Title: IDP (A0A131XX59) in Ixodes ricinus

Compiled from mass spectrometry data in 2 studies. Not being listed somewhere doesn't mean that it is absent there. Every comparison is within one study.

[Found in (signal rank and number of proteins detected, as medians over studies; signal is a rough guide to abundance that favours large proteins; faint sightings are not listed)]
- midgut	rank 280 of 930 (2 studies, 180 to 380)

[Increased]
- midgut of adult female Ixodes ricinus ticks; 11 days after detachment vs unfed: 3.4-fold (n=3)

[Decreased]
- midgut of adult female Ixodes ricinus ticks; 1 day of feeding vs unfed: 2-fold (n=3)